Title: grd-4 (GRounDhog (Hedgehog-like family)), Caenorhabditis elegans

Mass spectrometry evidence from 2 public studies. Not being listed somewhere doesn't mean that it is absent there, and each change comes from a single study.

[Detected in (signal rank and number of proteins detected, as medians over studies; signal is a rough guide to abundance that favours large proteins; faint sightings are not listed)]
- dauer larva | #940 of 3100 (1 study)

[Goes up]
- whole adult C. elegans worms; daf-2(e1370) vs wild type, both at day 15 of adulthood: quantified only in daf-2 day 15 (n=4)

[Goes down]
- whole daf-2(e1370) mutant Caenorhabditis elegans larvae; L3 larvae (exiting dauer) vs dauer larvae: quantified only in dauer (n=3)